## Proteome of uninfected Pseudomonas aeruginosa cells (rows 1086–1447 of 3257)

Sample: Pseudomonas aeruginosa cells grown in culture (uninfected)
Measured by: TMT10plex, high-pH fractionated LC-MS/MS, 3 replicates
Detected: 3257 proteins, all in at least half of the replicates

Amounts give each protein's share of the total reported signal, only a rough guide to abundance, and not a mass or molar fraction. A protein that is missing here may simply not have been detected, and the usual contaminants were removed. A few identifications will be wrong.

| rank | symbol | description | abundance (ppm) | seen in |
| --- | --- | --- | --- | --- |
| 1086 | PA3768 | Probable metallo-oxidoreductase | 87 | 3/3 |
| 1087 | PA0148 | Adenine deaminase | 87 | 3/3 |
| 1088 | PA1821 | Probable enoyl-CoA hydratase/isomerase | 86 | 3/3 |
| 1089 | PA1304 | Probable oligopeptidase | 86 | 3/3 |
| 1090 | amgR | DNA-binding dual transcriptional regulator OmpR | 86 | 3/3 |
| 1091 | PA4851 | Znf/thioredoxin_put domain-containing protein | 86 | 3/3 |
| 1092 | rmuC | DNA recombination protein RmuC homolog | 85 | 3/3 |
| 1093 | kynU | Kynureninase | 85 | 3/3 |
| 1094 | pyrF | Orotidine 5'-phosphate decarboxylase | 85 | 3/3 |
| 1095 | PA4465 | Nucleotide-binding protein PA4465 | 85 | 3/3 |
| 1096 | PA0156 | Probable Resistance-Nodulation-Cell Division (RND) efflux membrane fusion protein | 85 | 3/3 |
| 1097 | lptA | 1-acyl-sn-glycerol-3-phosphate acyltransferase | 85 | 3/3 |
| 1098 | sdhC | Succinate dehydrogenase cytochrome b556 subunit | 85 | 3/3 |
| 1099 | PA1495 | Metal-dependent HD superfamily phosphohydrolase | 84 | 3/3 |
| 1100 | fabI | Enoyl-[acyl-carrier-protein] reductase [NADH] FabI | 84 | 3/3 |
| 1101 | fumC1 | Fumarate hydratase class II 1 | 84 | 3/3 |
| 1102 | fptA | Fe(3+)-pyochelin receptor | 84 | 3/3 |
| 1103 | fpvA | Ferripyoverdine receptor | 84 | 3/3 |
| 1104 | PA3614 | MBL fold metallo-hydrolase | 84 | 3/3 |
| 1105 | PA0329 | UPF0339 protein PA0329 | 84 | 3/3 |
| 1106 | PA3187 | Probable ATP-binding component of ABC transporter | 83 | 3/3 |
| 1107 | PA2613 | Replication-associated recombination protein A | 83 | 3/3 |
| 1108 | katB | Catalase | 83 | 3/3 |
| 1109 | mnmC | tRNA 5-methylaminomethyl-2-thiouridine biosynthesis bifunctional protein MnmC | 83 | 3/3 |
| 1110 | gmhA | Phosphoheptose isomerase | 83 | 3/3 |
| 1111 | amiB | N-acetylmuramoyl-L-alanine amidase | 83 | 3/3 |
| 1112 | mifR | MifR | 83 | 3/3 |
| 1113 | cysH | Adenosine 5'-phosphosulfate reductase | 82 | 3/3 |
| 1114 | PA3848 | C4-dicarboxylate ABC transporter substrate-binding protein | 82 | 3/3 |
| 1115 | mreC | Cell shape-determining protein MreC | 82 | 3/3 |
| 1116 | argF | Ornithine carbamoyltransferase, anabolic | 82 | 3/3 |
| 1117 | PA2019 | Resistance-Nodulation-Cell Division (RND) multidrug efflux membrane fusion protein | 82 | 3/3 |
| 1118 | algB | Alginate biosynthesis transcriptional regulatory protein AlgB | 82 | 3/3 |
| 1119 | PA3352 | Flagellar biosynthesis protein FlgN | 82 | 3/3 |
| 1120 | PA3785 | Copper resistance protein CopZ | 81 | 3/3 |
| 1121 | PA0269 | CMD domain-containing protein | 81 | 3/3 |
| 1122 | codA | Cytosine deaminase | 81 | 3/3 |
| 1123 | PA0078 | OmpA-like domain-containing protein | 81 | 3/3 |
| 1124 | cysG | Siroheme synthase | 81 | 3/3 |
| 1125 | ftsX | Cell division protein FtsX | 80 | 3/3 |
| 1126 | PA0318 | FAA_hydrolase domain-containing protein | 80 | 3/3 |
| 1127 | PA4616 | Probable c4-dicarboxylate-binding protein | 80 | 3/3 |
| 1128 | PA4017 | Oxidoreductase | 80 | 3/3 |
| 1129 | mnmE | tRNA modification GTPase MnmE | 80 | 3/3 |
| 1130 | algW | Probable periplasmic serine endoprotease DegP-like | 80 | 3/3 |
| 1131 | PA2957 | Probable transcriptional regulator | 80 | 3/3 |
| 1132 | rnk | Nucleoside diphosphate kinase regulator | 80 | 3/3 |
| 1133 | PA5176 | Nudix hydrolase domain-containing protein | 79 | 3/3 |
| 1134 | PA3723 | Probable FMN oxidoreductase | 79 | 3/3 |
| 1135 | pcm | Protein-L-isoaspartate O-methyltransferase | 79 | 3/3 |
| 1136 | ilvH | Acetolactate synthase small subunit | 79 | 3/3 |
| 1137 | aroQ1 | 3-dehydroquinate dehydratase 1 | 79 | 3/3 |
| 1138 | PA5139 | PBPb domain-containing protein | 78 | 3/3 |
| 1139 | PA3208 | Putative NAD(P)H nitroreductase | 78 | 3/3 |
| 1140 | ruvB | Holliday junction branch migration complex subunit RuvB | 78 | 3/3 |
| 1141 | iscA | Iron-binding protein IscA | 78 | 3/3 |
| 1142 | PA4476 | TIGR02099 family protein | 78 | 3/3 |
| 1143 | PA2483 | Bac_luciferase domain-containing protein | 78 | 3/3 |
| 1144 | atuF | Geranyl-CoA carboxylase, alpha-subunit (Biotin-containing) | 78 | 3/3 |
| 1145 | rsmB | Ribosomal RNA small subunit methyltransferase B | 78 | 3/3 |
| 1146 | PA5061 | Poly(3-hydroxyalkanoate) granule-associated protein PhaI | 78 | 3/3 |
| 1147 | PA2812 | Probable ATP-binding component of ABC transporter | 78 | 3/3 |
| 1148 | narH | Respiratory nitrate reductase beta chain | 77 | 3/3 |
| 1149 | mraY | Phospho-N-acetylmuramoyl-pentapeptide-transferase | 77 | 3/3 |
| 1150 | nrdJb | ribonucleoside-diphosphate reductase | 77 | 3/3 |
| 1151 | PA1520 | Probable transcriptional regulator | 77 | 3/3 |
| 1152 | PA5414 | Lipoprotein | 77 | 3/3 |
| 1153 | ihfA | Integration host factor subunit alpha | 77 | 3/3 |
| 1154 | PA5422 | Putative glucose-6-phosphate 1-epimerase | 77 | 3/3 |
| 1155 | ribD | Riboflavin biosynthesis protein RibD | 76 | 3/3 |
| 1156 | PA0660 | NMO domain-containing protein | 76 | 3/3 |
| 1157 | cysD | Sulfate adenylyltransferase subunit 2 | 76 | 3/3 |
| 1158 | cobJ | Precorrin-3 methylase CobJ | 76 | 3/3 |
| 1159 | xcpQ | Secretin XcpQ | 76 | 3/3 |
| 1160 | PA0840 | Probable oxidoreductase | 76 | 3/3 |
| 1161 | PA4571 | Probable cytochrome c | 76 | 3/3 |
| 1162 | PA5291 | Probable choline transporter | 76 | 3/3 |
| 1163 | PA1293 | Str_synth domain-containing protein | 76 | 3/3 |
| 1164 | PA5340 | Lipoprotein | 76 | 3/3 |
| 1165 | PA3453 | UPF0502 protein PA3453 | 76 | 3/3 |
| 1166 | PA1677 | Isochorismatase domain-containing protein | 75 | 3/3 |
| 1167 | dsbE | Thiol:disulfide interchange protein DsbE | 75 | 3/3 |
| 1168 | PA1579 | Uncharacterized protein PA1579 | 75 | 3/3 |
| 1169 | PA3070 | MoxR family ATPase | 75 | 3/3 |
| 1170 | recC | RecBCD enzyme subunit RecC | 75 | 3/3 |
| 1171 | PA0314 | L-cysteine transporter of ABC system FliY | 75 | 3/3 |
| 1172 | gmd | GDP-mannose 4,6-dehydratase | 75 | 3/3 |
| 1173 | PA1206 | DUF1857 family protein | 75 | 3/3 |
| 1174 | nuoL | NADH-quinone oxidoreductase subunit L | 74 | 3/3 |
| 1175 | mltD | Membrane-bound lytic murein transglycosylase D | 74 | 3/3 |
| 1176 | mltF | Membrane-bound lytic murein transglycosylase F | 74 | 3/3 |
| 1177 | PA3302 | MaoC-like domain-containing protein | 74 | 3/3 |
| 1178 | PA0071 | FGE-sulfatase domain-containing protein | 74 | 3/3 |
| 1179 | eda | 2-dehydro-3-deoxy-phosphogluconate aldolase | 74 | 3/3 |
| 1180 | cmoA | Carboxy-S-adenosyl-L-methionine synthase | 74 | 3/3 |
| 1181 | PA4068 | Probable epimerase | 74 | 3/3 |
| 1182 | ubiJ | Ubiquinone biosynthesis accessory factor UbiJ | 73 | 3/3 |
| 1183 | PA2871 | Acyl-CoA thioesterase II | 73 | 3/3 |
| 1184 | gmk | Guanylate kinase | 73 | 3/3 |
| 1185 | PA1344 | Probable short-chain dehydrogenase | 73 | 3/3 |
| 1186 | xerD | Tyrosine recombinase XerD | 73 | 3/3 |
| 1187 | calB | Probable coniferyl aldehyde dehydrogenase | 73 | 3/3 |
| 1188 | wbpH | Probable glycosyltransferase WbpH | 73 | 3/3 |
| 1189 | PA4564 | CreA protein | 73 | 3/3 |
| 1190 | liuB | Methylcrotonyl-CoA carboxylase, beta-subunit | 73 | 3/3 |
| 1191 | lexA | LexA repressor | 72 | 3/3 |
| 1192 | PA2197 | PKS_ER domain-containing protein | 72 | 3/3 |
| 1193 | wapR | Alpha-1,3-rhamnosyltransferase WapR | 72 | 3/3 |
| 1194 | pqsA | Anthranilate--CoA ligase | 72 | 3/3 |
| 1195 | PA2491 | Probable oxidoreductase | 71 | 3/3 |
| 1196 | rimM | Ribosome maturation factor RimM | 71 | 3/3 |
| 1197 | PA0157 | Probable Resistance-Nodulation-Cell Division (RND) efflux membrane fusion protein | 71 | 3/3 |
| 1198 | PA4504 | Probable permease of ABC transporter | 71 | 3/3 |
| 1199 | PA5303 | RidA family protein | 70 | 3/3 |
| 1200 | PA2820 | DNA repair protein | 70 | 3/3 |
| 1201 | pdxB | Erythronate-4-phosphate dehydrogenase | 70 | 3/3 |
| 1202 | PA1005 | Putative beta-barrel assembly-enhancing protease | 70 | 3/3 |
| 1203 | PA4456 | Probable ATP-binding component of ABC transporter | 70 | 3/3 |
| 1204 | PA0400 | Probable cystathionine gamma-lyase | 70 | 3/3 |
| 1205 | PA5438 | Probable transcriptional regulator | 69 | 3/3 |
| 1206 | PA4388 | DUF2470 domain-containing protein | 69 | 3/3 |
| 1207 | PA5153 | Amino acid (Lysine/arginine/ornithine/histidine/octopine) ABC transporter periplasmic binding protein | 69 | 3/3 |
| 1208 | PA5113 | DUF3999 domain-containing protein | 69 | 3/3 |
| 1209 | PA0469 | Protein phosphatase 2C domain-containing protein | 69 | 3/3 |
| 1210 | dauB | NAD(P)H-dependent anabolic L-arginine dehydrogenase DauB | 69 | 3/3 |
| 1211 | ccoQ1 | Cytochrome c oxidase, cbb3-type, CcoQ subunit | 69 | 3/3 |
| 1212 | ntrC | DNA-binding transcriptional regulator NtrC | 69 | 3/3 |
| 1213 | slyD | Peptidyl-prolyl cis-trans isomerase | 69 | 3/3 |
| 1214 | cobI | Precorrin-2 C(20)-methyltransferase | 69 | 3/3 |
| 1215 | PA4642 | Aminopeptidase N | 69 | 3/3 |
| 1216 | erdR | Response regulator ErdR | 69 | 3/3 |
| 1217 | betA | Oxygen-dependent choline dehydrogenase | 69 | 3/3 |
| 1218 | Q8SCW1 | PHIKZ201 | 69 | 3/3 |
| 1219 | leuC | 3-isopropylmalate dehydratase large subunit | 69 | 3/3 |
| 1220 | waaF | Heptosyltransferase II | 68 | 3/3 |
| 1221 | PA0949 | NAD(P)H dehydrogenase (quinone) | 68 | 3/3 |
| 1222 | lysP | Lysine-specific permease | 68 | 3/3 |
| 1223 | fimW | Cyclic-di-GMP receptor FimW | 68 | 3/3 |
| 1224 | PA1494 | Mucoidy inhibitor A | 68 | 3/3 |
| 1225 | pbpA | Peptidoglycan D,D-transpeptidase MrdA | 68 | 3/3 |
| 1226 | PA4928 | UPF0313 protein PA4928 | 68 | 3/3 |
| 1227 | fimU | Type II secretion system protein H | 68 | 2/3 |
| 1228 | retS | Histidine kinase | 68 | 3/3 |
| 1229 | fliN | Flagellar motor switch protein FliN | 68 | 3/3 |
| 1230 | bioF | 8-amino-7-oxononanoate synthase | 68 | 3/3 |
| 1231 | PA5440 | Probable peptidase | 68 | 3/3 |
| 1232 | murF | UDP-N-acetylmuramoyl-tripeptide--D-alanyl-D-alanine ligase | 67 | 3/3 |
| 1233 | PA3093 | CN hydrolase domain-containing protein | 67 | 3/3 |
| 1234 | radA | DNA repair protein RadA | 67 | 3/3 |
| 1235 | atpB | ATP synthase subunit a | 67 | 3/3 |
| 1236 | hisF2 | Putative imidazole glycerol phosphate synthase subunit hisF2 | 67 | 3/3 |
| 1237 | bkdA1 | 2-oxoisovalerate dehydrogenase subunit alpha | 67 | 3/3 |
| 1238 | pilZ | Type 4 fimbrial biogenesis protein PilZ | 67 | 3/3 |
| 1239 | uppS | Ditrans,polycis-undecaprenyl-diphosphate synthase ((2E,6E)-farnesyl-diphosphate specific) | 67 | 3/3 |
| 1240 | cyoB | Cytochrome bo(3) ubiquinol oxidase subunit 1 | 67 | 3/3 |
| 1241 | ohr | Organic hydroperoxide resistance protein | 66 | 3/3 |
| 1242 | PA5074 | Probable ATP-binding component of ABC transporter | 66 | 3/3 |
| 1243 | pslD | PslD | 66 | 3/3 |
| 1244 | wbpK | Probable NAD-dependent epimerase/dehydratase WbpK | 66 | 3/3 |
| 1245 | PA3356 | GS catalytic domain-containing protein | 66 | 3/3 |
| 1246 | dsdA | Probable D-serine dehydratase | 66 | 3/3 |
| 1247 | PA2660 | Patatin-like phospholipase family protein | 66 | 3/3 |
| 1248 | astE | Succinylglutamate desuccinylase | 66 | 3/3 |
| 1249 | PA3602 | Glu_synthase domain-containing protein | 66 | 3/3 |
| 1250 | PA4615 | Ferredoxin--NADP(+) reductase | 66 | 3/3 |
| 1251 | PA0891 | Peptidase M14 | 66 | 3/3 |
| 1252 | ldcA | Lysine decarboxylase LdcA | 66 | 3/3 |
| 1253 | rlmE | Ribosomal RNA large subunit methyltransferase E | 65 | 3/3 |
| 1254 | hmgA | Homogentisate 1,2-dioxygenase | 65 | 3/3 |
| 1255 | moaC | Cyclic pyranopterin monophosphate synthase | 65 | 3/3 |
| 1256 | ftsE | Cell division ATP-binding protein FtsE | 65 | 3/3 |
| 1257 | PA5002 | N-acetylglucosaminylphosphatidylinositol deacetylase | 65 | 3/3 |
| 1258 | vgrG1a | Type VI secretion system spike protein VgrG1a | 65 | 3/3 |
| 1259 | PA4798 | UPF0157 protein PA4798 | 65 | 3/3 |
| 1260 | ndh | NADH dehydrogenase | 64 | 3/3 |
| 1261 | PA3202 | YCII domain-containing protein | 64 | 3/3 |
| 1262 | hitB | Iron (III)-transport system permease HitB | 64 | 3/3 |
| 1263 | coaX | Type III pantothenate kinase | 64 | 3/3 |
| 1264 | coaE | Dephospho-CoA kinase | 64 | 3/3 |
| 1265 | PA1043 | Collagen pro alpha-chain | 64 | 3/3 |
| 1266 | PA4786 | Probable short-chain dehydrogenase | 64 | 3/3 |
| 1267 | PA4966 | Phytase-like domain-containing protein | 64 | 3/3 |
| 1268 | pchG | Pyochelin biosynthetic protein PchG | 64 | 3/3 |
| 1269 | PA5362 | HlyC/CorC family transporter | 63 | 3/3 |
| 1270 | PA4440 | Thioesterase domain-containing protein | 63 | 3/3 |
| 1271 | lolD | Lipoprotein-releasing system ATP-binding protein LolD | 63 | 3/3 |
| 1272 | PA5148 | Probable Fe(2+)-trafficking protein | 63 | 3/3 |
| 1273 | PA2554 | Probable short-chain dehydrogenase | 63 | 3/3 |
| 1274 | fliI | Flagellum-specific ATP synthase | 63 | 3/3 |
| 1275 | PA4697 | DUF4124 domain-containing protein | 62 | 3/3 |
| 1276 | PA5008 | Heptose kinase | 62 | 3/3 |
| 1277 | PA0429 | Glycosyl transferase | 62 | 3/3 |
| 1278 | PA3922 | Uncharacterized protein PA3922 | 61 | 3/3 |
| 1279 | PA3455 | Polyphosphate:AMP phosphotransferase | 61 | 3/3 |
| 1280 | dadX | Alanine racemase, catabolic | 61 | 3/3 |
| 1281 | rsmC | Ribosomal RNA small subunit methyltransferase C | 61 | 3/3 |
| 1282 | PA3205 | LTXXQ domain protein | 61 | 3/3 |
| 1283 | dcd | dCTP deaminase | 61 | 3/3 |
| 1284 | PA1015 | Probable transcriptional regulator | 61 | 3/3 |
| 1285 | sdhE | FAD assembly factor SdhE | 61 | 3/3 |
| 1286 | PA2020 | Probable transcriptional regulator | 61 | 3/3 |
| 1287 | PA3214 | ABC_trans_aux domain-containing protein | 60 | 3/3 |
| 1288 | PA0507 | Probable acyl-CoA dehydrogenase | 60 | 3/3 |
| 1289 | PA4611 | DUF465 domain-containing protein | 60 | 3/3 |
| 1290 | PA3256 | Probable oxidoreductase | 60 | 3/3 |
| 1291 | PA4991 | Probable FAD-dependent oxidoreductase PA4991 | 60 | 3/3 |
| 1292 | hemH | Ferrochelatase | 60 | 3/3 |
| 1293 | PA5301 | Probable transcriptional regulator | 60 | 3/3 |
| 1294 | PA0335 | Histidinol-phosphatase | 60 | 3/3 |
| 1295 | rnhA | Ribonuclease HI | 60 | 3/3 |
| 1296 | PA2406 | Periplasmic protein | 60 | 2/3 |
| 1297 | psrA | Transcriptional regulator PsrA | 60 | 3/3 |
| 1298 | PA4321 | DUF4350 domain-containing protein | 60 | 3/3 |
| 1299 | PA4223 | Probable ATP-binding component of ABC transporter | 60 | 3/3 |
| 1300 | hemC | Porphobilinogen deaminase | 60 | 3/3 |
| 1301 | PA0394 | Pyridoxal phosphate homeostasis protein | 60 | 3/3 |
| 1302 | PA3225 | Probable transcriptional regulator | 59 | 3/3 |
| 1303 | PA0542 | DUF1090 domain-containing protein | 59 | 3/3 |
| 1304 | PA4179 | Probable porin | 59 | 3/3 |
| 1305 | dinG | ATP-dependent DNA helicase DinG | 59 | 3/3 |
| 1306 | rsmI | Ribosomal RNA small subunit methyltransferase I | 59 | 3/3 |
| 1307 | PA2581 | Lipoprotein | 59 | 3/3 |
| 1308 | queC | 7-cyano-7-deazaguanine synthase | 59 | 3/3 |
| 1309 | PA1769 | Putative phosphoenolpyruvate synthase regulatory protein | 59 | 3/3 |
| 1310 | PA1137 | Probable oxidoreductase | 59 | 3/3 |
| 1311 | PA0319 | DNA-binding protein | 59 | 3/3 |
| 1312 | PA0744 | Probable enoyl-CoA hydratase/isomerase | 59 | 3/3 |
| 1313 | PA1061 | PALP domain-containing protein | 59 | 3/3 |
| 1314 | dapF | Diaminopimelate epimerase | 59 | 3/3 |
| 1315 | PA2199 | Probable dehydrogenase | 59 | 3/3 |
| 1316 | folC | Dihydrofolate synthase/folylpolyglutamate synthase | 58 | 3/3 |
| 1317 | pvdD | Pyoverdine synthetase D | 58 | 3/3 |
| 1318 | PA3919 | PINc domain-containing protein | 58 | 3/3 |
| 1319 | PA1116 | GntR family transcriptional regulator | 58 | 3/3 |
| 1320 | ilvA2 | L-threonine dehydratase | 58 | 3/3 |
| 1321 | ppiC2 | Peptidyl-prolyl cis-trans isomerase C2 | 58 | 3/3 |
| 1322 | PA0663 | Transmembrane protein | 58 | 3/3 |
| 1323 | PA5181 | Probable oxidoreductase | 58 | 3/3 |
| 1324 | PA4684 | DUF2336 domain-containing protein | 58 | 3/3 |
| 1325 | queF | NADPH-dependent 7-cyano-7-deazaguanine reductase | 58 | 3/3 |
| 1326 | rluC | Ribosomal large subunit pseudouridine synthase C | 58 | 3/3 |
| 1327 | rsmA | Ribosomal RNA small subunit methyltransferase A | 57 | 3/3 |
| 1328 | PA1597 | DLH domain-containing protein | 57 | 3/3 |
| 1329 | ung | Uracil-DNA glycosylase | 57 | 3/3 |
| 1330 | PA3992 | Lytic murein transglycosylase | 57 | 3/3 |
| 1331 | PA2289 | TonB-dependent receptor | 57 | 3/3 |
| 1332 | PA1926 | YcaO domain-containing protein | 57 | 3/3 |
| 1333 | oprH | PhoP/Q and low Mg2+ inducible outer membrane protein H1 | 57 | 3/3 |
| 1334 | recN | DNA repair protein RecN | 57 | 3/3 |
| 1335 | orn | Oligoribonuclease | 56 | 3/3 |
| 1336 | sltB1 | Soluble lytic transglycosylase B | 56 | 3/3 |
| 1337 | xcpT | Type II secretion system core protein G | 56 | 3/3 |
| 1338 | pilO | Type IV pilus inner membrane component PilO | 56 | 3/3 |
| 1339 | Q8SD69 | PHIKZ093 | 56 | 3/3 |
| 1340 | gloA | Lactoylglutathione lyase | 56 | 3/3 |
| 1341 | PA0295 | Probable periplasmic polyamine binding protein | 56 | 3/3 |
| 1342 | PA5317 | Probable binding protein component of ABC dipeptide transporter | 56 | 3/3 |
| 1343 | PA0848 | Alkyl hydroperoxide reductase C | 56 | 3/3 |
| 1344 | trpA | Tryptophan synthase alpha chain | 56 | 3/3 |
| 1345 | cafA | Cytoplasmic axial filament protein | 56 | 3/3 |
| 1346 | rlmD | 23S rRNA (uracil(1939)-C(5))-methyltransferase RlmD | 56 | 3/3 |
| 1347 | pheC | Cyclohexadienyl dehydratase | 56 | 3/3 |
| 1348 | queA | S-adenosylmethionine:tRNA ribosyltransferase-isomerase | 56 | 3/3 |
| 1349 | PA1615 | Probable lipase | 56 | 3/3 |
| 1350 | tmk | Thymidylate kinase | 56 | 3/3 |
| 1351 | PA4873 | Probable heat-shock protein | 55 | 3/3 |
| 1352 | PA4918 | Isochorismatase domain-containing protein | 55 | 3/3 |
| 1353 | pigA | Heme oxygenase PigA | 55 | 3/3 |
| 1354 | PA2831 | Peptidase_M14 domain-containing protein | 55 | 3/3 |
| 1355 | cobH | Precorrin-8X methylmutase | 55 | 3/3 |
| 1356 | PA0361 | Glutathione hydrolase proenzyme | 55 | 3/3 |
| 1357 | ubiH | UbiH protein | 55 | 3/3 |
| 1358 | PA4069 | dTDP-4-dehydrorhamnose reductase | 55 | 3/3 |
| 1359 | PA5138 | PBPb domain-containing protein | 55 | 3/3 |
| 1360 | inaA | InaA protein | 55 | 3/3 |
| 1361 | PA0587 | UPF0229 protein PA0587 | 55 | 3/3 |
| 1362 | PA3979 | DUF1820 family protein | 55 | 3/3 |
| 1363 | proC | Pyrroline-5-carboxylate reductase | 55 | 3/3 |
| 1364 | rnd | Ribonuclease D | 55 | 3/3 |
| 1365 | flgE | Flagellar hook protein FlgE | 55 | 3/3 |
| 1366 | fruA | Phosphotransferase system transporter fructose-specific IIBC component, FruA | 54 | 3/3 |
| 1367 | PA3808 | Uncharacterized protein PA3808 | 54 | 3/3 |
| 1368 | PA2826 | Glutathione peroxidase | 54 | 3/3 |
| 1369 | PA4130 | Probable sulfite or nitrite reductase | 54 | 3/3 |
| 1370 | lgt | Phosphatidylglycerol--prolipoprotein diacylglyceryl transferase | 54 | 3/3 |
| 1371 | mexD | Efflux pump membrane transporter | 54 | 3/3 |
| 1372 | PA0388 | DUF4426 domain-containing protein | 54 | 3/3 |
| 1373 | wspR | Probable two-component response regulator | 54 | 3/3 |
| 1374 | PA4498 | Probable metallopeptidase | 54 | 3/3 |
| 1375 | ispA | Geranyltranstransferase | 54 | 3/3 |
| 1376 | PA4015 | MaoC-like domain-containing protein | 53 | 3/3 |
| 1377 | PA4889 | Probable oxidoreductase | 53 | 3/3 |
| 1378 | PA4676 | Carbonic anhydrase | 53 | 3/3 |
| 1379 | PA0947 | Bac_DnaA domain-containing protein | 53 | 3/3 |
| 1380 | ubiA | 4-hydroxybenzoate octaprenyltransferase | 53 | 3/3 |
| 1381 | PA2562 | Regulator RcnB of Ni and Co efflux | 53 | 3/3 |
| 1382 | pilW | Type 4 fimbrial biogenesis protein PilW | 53 | 3/3 |
| 1383 | sseA | Probable 3-mercaptopyruvate sulfurtransferase | 53 | 3/3 |
| 1384 | PA2266 | Probable cytochrome c | 53 | 3/3 |
| 1385 | PA3797 | CN hydrolase domain-containing protein | 53 | 3/3 |
| 1386 | tagJ | Type VI secretion system accessory component TagJ | 53 | 3/3 |
| 1387 | PA0946 | DUF2066 domain-containing protein | 52 | 3/3 |
| 1388 | ppc | Phosphoenolpyruvate carboxylase | 52 | 3/3 |
| 1389 | tssF1 | Type VI secretion system component TssF1 | 52 | 3/3 |
| 1390 | PA3199 | YrdC-like domain-containing protein | 52 | 3/3 |
| 1391 | PA1746 | Macro domain-containing protein | 52 | 3/3 |
| 1392 | PA0389 | Methionine biosynthesis protein MetW | 52 | 3/3 |
| 1393 | mexH | Probable Resistance-Nodulation-Cell Division (RND) efflux membrane fusion protein | 52 | 3/3 |
| 1394 | PA3110 | SPOR domain-containing protein | 52 | 3/3 |
| 1395 | PA1657 | Type VI secretion system contractile sheath small subunit | 52 | 3/3 |
| 1396 | PA4631 | Epimerase domain-containing protein | 51 | 3/3 |
| 1397 | PA4757 | Uncharacterized membrane protein PA4757 | 51 | 3/3 |
| 1398 | PA0038 | Dodecin flavoprotein | 51 | 3/3 |
| 1399 | cobO | Corrinoid adenosyltransferase | 51 | 3/3 |
| 1400 | nadB | L-aspartate oxidase | 51 | 3/3 |
| 1401 | PA0968 | 4HBT domain-containing protein | 51 | 3/3 |
| 1402 | PA5472 | Amino acid abc transporter substrate-binding paat family protein | 51 | 3/3 |
| 1403 | lpxL | Lipid A biosynthesis lauroyltransferase | 51 | 3/3 |
| 1404 | PA4029 | DedA family protein | 51 | 3/3 |
| 1405 | PA0236 | Probable transcriptional regulator | 51 | 3/3 |
| 1406 | antB | Anthranilate dioxygenase small subunit | 50 | 3/3 |
| 1407 | aguB | N-carbamoylputrescine amidohydrolase | 50 | 3/3 |
| 1408 | dgt2 | Deoxyguanosinetriphosphate triphosphohydrolase-like protein | 50 | 3/3 |
| 1409 | soj | Chromosome partitioning protein Soj | 50 | 3/3 |
| 1410 | ccoN1 | Cytochrome-c oxidase | 50 | 3/3 |
| 1411 | PA0494 | Probable acyl-CoA carboxylase subunit | 50 | 3/3 |
| 1412 | PA0419 | Ribosomal RNA small subunit methyltransferase E | 50 | 3/3 |
| 1413 | recG | ATP-dependent DNA helicase RecG | 50 | 3/3 |
| 1414 | dxr | 1-deoxy-D-xylulose 5-phosphate reductoisomerase | 50 | 3/3 |
| 1415 | waaA | 3-deoxy-D-manno-octulosonic acid transferase | 50 | 3/3 |
| 1416 | lasI | Acyl-homoserine-lactone synthase | 50 | 3/3 |
| 1417 | PA5190 | Probable nitroreductase | 50 | 3/3 |
| 1418 | pilU | Type IV pilus ATPase PilU | 49 | 3/3 |
| 1419 | PA4445 | GTP cyclohydrolase 1 type 2 homolog | 49 | 3/3 |
| 1420 | PA3267 | PlsC domain-containing protein | 49 | 3/3 |
| 1421 | tonB3 | TonB3 | 49 | 3/3 |
| 1422 | cyoA | Cytochrome bo(3) ubiquinol oxidase subunit 2 | 49 | 3/3 |
| 1423 | glpR | Glycerol-3-phosphate regulon repressor | 49 | 3/3 |
| 1424 | PA3022 | MOSC domain-containing protein | 49 | 3/3 |
| 1425 | PA2529 | PmbA_TldD_C domain-containing protein | 49 | 3/3 |
| 1426 | dsbD1 | Thiol:disulfide interchange protein DsbD 1 | 49 | 3/3 |
| 1427 | PA1752 | 2-dehydropantoate 2-reductase | 49 | 3/3 |
| 1428 | gacS | Histidine kinase | 49 | 3/3 |
| 1429 | thiD | Phosphomethylpyrimidine kinase | 49 | 3/3 |
| 1430 | PA1616 | Phosphohistidine phosphatase SixA | 48 | 3/3 |
| 1431 | PA2901 | DUF4398 domain-containing protein | 48 | 3/3 |
| 1432 | PA5343 | Epimerase domain-containing protein | 48 | 3/3 |
| 1433 | PA4558 | Peptidyl-prolyl cis-trans isomerase | 48 | 3/3 |
| 1434 | PA4487 | DUF2135 domain-containing protein | 48 | 3/3 |
| 1435 | exoS | Secreted exoenzyme S | 48 | 3/3 |
| 1436 | PA1202 | Probable hydrolase | 48 | 3/3 |
| 1437 | lolB | Outer-membrane lipoprotein LolB | 48 | 3/3 |
| 1438 | rnpA | Ribonuclease P protein component | 48 | 3/3 |
| 1439 | fha1 | Fha1 | 48 | 3/3 |
| 1440 | recD | RecBCD enzyme subunit RecD | 48 | 3/3 |
| 1441 | PA3228 | Probable ATP-binding/permease fusion ABC transporter | 48 | 3/3 |
| 1442 | PA3566 | ABM domain-containing protein | 48 | 3/3 |
| 1443 | ribF | Riboflavin biosynthesis protein | 48 | 3/3 |
| 1444 | PA1941 | Cytochrome c domain-containing protein | 47 | 3/3 |
| 1445 | PA4463 | Ribosome-associated translation inhibitor RaiA | 47 | 3/3 |
| 1446 | mtlZ | Fructokinase | 47 | 3/3 |
| 1447 | PA0834 | PlsC domain-containing protein | 47 | 3/3 |